== C2 calcium-dependent domain containing 5 (C2cd5), Rattus norvegicus [D4A5B3] ==

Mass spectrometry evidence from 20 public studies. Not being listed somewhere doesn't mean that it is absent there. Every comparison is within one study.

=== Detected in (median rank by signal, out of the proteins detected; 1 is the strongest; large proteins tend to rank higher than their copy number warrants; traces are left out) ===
• INS-1E cells [rank 1700 of 10000 (1 study)]
• nucleus accumbens [rank 1400 of 5900 (2 studies, 1100 to 1600)]
• submandibular gland [rank 1500 of 4700 (1 study)]
• frontal cortex [rank 1900 of 6700 (1 study)]
• hippocampus [rank 2000 of 6800 (4 studies, 1800 to 3900)]
• neurointermediate lobe of pituitary [rank 2200 of 7400 (2 studies, 1900 to 2400)]
• medial prefrontal cortex [rank 2200 of 4500 (1 study)]
• spinal cord [rank 3100 of 6700 (2 studies, 2600 to 3500)]
• medial amygdala [rank 2700 of 4500 (1 study)]
• cerebellar white matter [rank 3100 of 4900 (1 study)]
• cortical neurons [rank 3100 of 4700 (1 study)]
• cerebellum molecular layer [rank 3300 of 5100 (1 study)]
• trigeminal ganglion [rank 3300 of 4800 (1 study)]
• NR8383 cells [rank 3700 of 6000 (1 study)]
• heart primordium [rank 4700 of 7200 (1 study)]
• bone marrow mesenchymal stromal cells [rank 5100 of 7300 (1 study)]

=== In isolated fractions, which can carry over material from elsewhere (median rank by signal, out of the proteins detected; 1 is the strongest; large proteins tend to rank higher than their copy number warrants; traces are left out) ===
• INS-1E cells, nucleus [rank 950 of 9300 (1 study)]
• INS-1E cells, membranes [rank 1200 of 9300 (1 study)]
• frontal cortex, synaptosomes [rank 1500 of 6700 (1 study)]

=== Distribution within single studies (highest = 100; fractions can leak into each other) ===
• fractions of INS-1E cells: nucleus 100, membranes 52, whole 34, cytoplasm 17

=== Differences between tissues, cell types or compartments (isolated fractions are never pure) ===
• Rattus norvegicus INS-1E cells; cytoplasm vs total lysate: 2.2× lower (n=3)
• Rattus norvegicus INS-1E cells; nucleus vs total lysate: 2.8× higher (n=3)

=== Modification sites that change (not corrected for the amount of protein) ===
• S293 phosphorylation (D4A5B3): differentiated rat L6 myotubes; aripiprazole vs untreated: 1.6× lower (n=4)
• S293 phosphorylation (D4A5B3): differentiated rat L6 myotubes; TPA vs untreated: 3× higher (n=3)
• S293 phosphorylation (D4A5B3): differentiated rat L6 myotubes; hyperosmotic stress vs untreated: 11× higher (n=3)
• S295 phosphorylation (D4A5B3): differentiated rat L6 myotubes; hyperosmotic stress vs untreated: 5.2× higher (n=3)
• T339 phosphorylation (D4A5B3): differentiated rat L6 myotubes; DNP vs untreated: 2.3× lower (n=4)